== Photoaffinity labelling by Navtemadlin probe 1 in human SJSA-1 osteosarcoma cells compared with drug-only cells ==

Navtemadlin is a small-molecule inhibitor that blocks MDM2 from binding and degrading the tumour suppressor p53. SJSA-1 is an osteosarcoma line with wild-type p53 and amplified MDM2. Live cells were treated with a Navtemadlin analogue carrying a UV-activated diazirine and an alkyne handle, irradiated to crosslink nearby proteins, and the labelled proteins were clicked to biotin and pulled down on Neutravidin. The comparison is against cells given Navtemadlin without probe, so it captures proteins the probe labels, specific or not.

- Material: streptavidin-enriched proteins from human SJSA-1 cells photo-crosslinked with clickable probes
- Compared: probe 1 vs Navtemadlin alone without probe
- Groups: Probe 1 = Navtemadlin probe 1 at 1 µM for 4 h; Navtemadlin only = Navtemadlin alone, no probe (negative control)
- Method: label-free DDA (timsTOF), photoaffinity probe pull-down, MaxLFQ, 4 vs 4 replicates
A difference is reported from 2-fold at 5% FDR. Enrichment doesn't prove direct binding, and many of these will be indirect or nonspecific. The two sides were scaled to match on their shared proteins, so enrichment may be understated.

Of 964 proteins compared, 103 were enriched.

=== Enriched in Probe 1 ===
Non-selective voltage-gated ion channel VDAC2 (VDAC2): 16x; Sigma intracellular receptor 2 (TMEM97): 9.9x; Non-selective voltage-gated ion channel VDAC1 (VDAC1): 7.6x; Sarcoplasmic/endoplasmic reticulum calcium ATPase 2 (ATP2A2): 6.6x; Membrane-associated progesterone receptor component 2 (PGRMC2): 5.2x; Cytoskeleton-associated protein 4 (CKAP4): 5.1x; Mitochondrial import receptor subunit TOM22 homolog (TOMM22): 4.8x; Basigin (BSG): 4.4x; Caveolin-1 (CAV1): 4.2x; SUN domain-containing protein 1 (SUN1): 4.1x; E3 ubiquitin-protein ligase Mdm2 (MDM2): 3.2x; NADH dehydrogenase [ubiquinone] 1 beta subcomplex subunit 3 (NDUFB3): 2.9x; FAS-associated factor 2 (FAF2): 2.8x; Translocation protein SEC62 (SEC62): 2.7x; Transmembrane 9 superfamily member 2 (TM9SF2): 2.7x; Translocation protein SEC63 homolog (SEC63): 2.6x; Thioredoxin-related transmembrane protein 1 (TMX1): 2.5x; Carnitine O-palmitoyltransferase 1, liver isoform (CPT1A): 2.5x; Cytochrome c oxidase subunit 2 (MT-CO2): 2.4x; Cytochrome c oxidase assembly protein COX20, mitochondrial (COX20): 2.4x; Atlastin-3 (ATL3): 2.3x; B-cell receptor-associated protein 31 (BCAP31): 2.3x; Cytochrome c oxidase subunit 7A2, mitochondrial (COX7A2): 2.1x.
Mitochondrial carrier homolog 2 (MTCH2): 2.1x; Transmembrane emp24 domain-containing protein 10 (TMED10): 2.1x; Membrane-bound acylglycerophosphatidylinositol O-acyltransferase MBOAT7 (MBOAT7): 2.1x; Lamina-associated polypeptide 2, isoforms beta/gamma (TMPO): 2.1x; Surfeit locus protein 4 (SURF4): 2x; Growth hormone-inducible transmembrane protein (GHITM): 2x.

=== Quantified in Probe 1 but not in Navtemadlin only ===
Golgi integral membrane protein 4 (GOLIM4): 4/4 replicates; Calcium-transporting ATPase type 2C member 1 (ATP2C1): 4/4 replicates; Transmembrane 9 superfamily member 3 (TM9SF3): 4/4 replicates; Polypeptide N-acetylgalactosaminyltransferase 4 (GALNT4): 4/4 replicates; Reticulon-3 (RTN3): 4/4 replicates; Epoxide hydrolase 1 (EPHX1): 4/4 replicates; Putative lipid scramblase CLPTM1 (CLPTM1): 4/4 replicates; NADPH--cytochrome P450 reductase (POR): 4/4 replicates; Nucleoporin NDC1 (NDC1): 4/4 replicates; Catechol O-methyltransferase (COMT): 4/4 replicates; Prenylcysteine oxidase 1 (PCYOX1): 4/4 replicates; Adenosine 3'-phospho 5'-phosphosulfate transporter 1 (SLC35B2): 4/4 replicates; Translocon-associated protein subunit alpha (SSR1): 4/4 replicates; Nucleobindin-1 (NUCB1): 4/4 replicates; Sphingosine-1-phosphate lyase 1 (SGPL1): 4/4 replicates; 3-ketodihydrosphingosine reductase (KDSR): 4/4 replicates; Apolipoprotein L2 (APOL2): 4/4 replicates; Mitochondrial import inner membrane translocase subunit Tim17-A (TIMM17A): 4/4 replicates; Derlin-1 (DERL1): 4/4 replicates; Ankyrin repeat and LEM domain-containing protein 2 (ANKLE2): 4/4 replicates; Mitochondrial dicarboxylate carrier (SLC25A10): 4/4 replicates; Mitochondrial import inner membrane translocase subunit Tim17-B (TIMM17B): 4/4 replicates; CAAX prenyl protease 1 homolog (ZMPSTE24): 4/4 replicates; Saccharopine dehydrogenase-like oxidoreductase (SCCPDH): 4/4 replicates; Lysophospholipid acyltransferase 5 (LPCAT3): 4/4 replicates.
Anoctamin-10 (ANO10): 4/4 replicates; Protein GPR107 (GPR107): 4/4 replicates; Lipid droplet-associated hydrolase (LDAH): 4/4 replicates; Very-long-chain (3R)-3-hydroxyacyl-CoA dehydratase 3 (HACD3): 4/4 replicates; Chitobiosyldiphosphodolichol beta-mannosyltransferase (ALG1): 4/4 replicates; NPC intracellular cholesterol transporter 1 (NPC1): 4/4 replicates; High affinity cationic amino acid transporter 1 (SLC7A1): 4/4 replicates; Extended synaptotagmin-2 (ESYT2): 4/4 replicates; Delta(14)-sterol reductase LBR (LBR): 4/4 replicates; Puromycin-sensitive aminopeptidase (NPEPPS): 4/4 replicates; Lipid scramblase CLPTM1L (CLPTM1L): 4/4 replicates; Mitochondrial inner membrane protein OXA1L (OXA1L): 4/4 replicates; Sideroflexin-1 (SFXN1): 4/4 replicates; Chloride channel CLIC-like protein 1 (CLCC1): 4/4 replicates; Very-long-chain enoyl-CoA reductase (TECR): 4/4 replicates; Neuroplastin (NPTN): 4/4 replicates; Neutral cholesterol ester hydrolase 1 (NCEH1): 4/4 replicates; HBS1-like protein (HBS1L): 4/4 replicates; Serine palmitoyltransferase 1 (SPTLC1): 4/4 replicates; Prenylcysteine oxidase 1-like (PCYOX1L): 4/4 replicates; DnaJ homolog subfamily C member 1 (DNAJC1): 4/4 replicates; RUS family member 1 (RUSF1): 4/4 replicates; Transmembrane protein 205 (TMEM205): 4/4 replicates; Plasma membrane calcium-transporting ATPase 1 (ATP2B1): 4/4 replicates; Endoplasmic reticulum transmembrane helix translocase (ATP13A1): 4/4 replicates.
cAMP-dependent protein kinase type I-alpha regulatory subunit (PRKAR1A): 4/4 replicates; Alpha-soluble NSF attachment protein (NAPA): 4/4 replicates; PAT complex subunit CCDC47 (CCDC47): 4/4 replicates; Interferon-induced transmembrane protein 1 (IFITM1): 4/4 replicates; 28S rRNA (cytosine(4447)-C(5))-methyltransferase (NOP2): 4/4 replicates; Beta-1,4 N-acetylgalactosaminyltransferase 1 (B4GALNT1): 4/4 replicates; Intermembrane lipid transfer protein VPS13C (VPS13C): 4/4 replicates; Monocarboxylate transporter 4 (SLC16A3): 4/4 replicates; Nucleobindin-2 (NUCB2): 4/4 replicates; ATP-dependent translocase ABCB1 (ABCB1): 4/4 replicates; 26S proteasome non-ATPase regulatory subunit 1 (PSMD1): 4/4 replicates; CD81 antigen (CD81): 4/4 replicates; ADP-dependent glucokinase (ADPGK): 4/4 replicates; Exocyst complex component 4 (EXOC4): 4/4 replicates; Endoplasmic reticulum-Golgi intermediate compartment protein 1 (ERGIC1): 4/4 replicates; GPI-anchor transamidase component GPAA1 (GPAA1): 4/4 replicates; Choline transporter-like protein 1 (SLC44A1): 4/4 replicates; Developmentally-regulated GTP-binding protein 1 (DRG1): 4/4 replicates; Acetyl-coenzyme A transporter 1 (SLC33A1): 4/4 replicates; Heme oxygenase 2 (HMOX2): 4/4 replicates; Plasma membrane ascorbate-dependent reductase CYBRD1 (CYBRD1): 4/4 replicates; Transmembrane protein 126A (TMEM126A): 4/4 replicates; Zinc transporter 7 (SLC30A7): 4/4 replicates; Monoacylglycerol lipase ABHD6 (ABHD6): 4/4 replicates.

The strongest signals are membrane proteins of the ER and mitochondrial outer membrane, such as VDAC1, VDAC2, TMEM97 and PGRMC2, a pattern typical of nonspecific labelling by diazirine probes. Most of these stay labelled when excess Navtemadlin is added, so they should not be read as Navtemadlin targets. MDM2, the intended target, is also enriched, and that enrichment is lost under competition.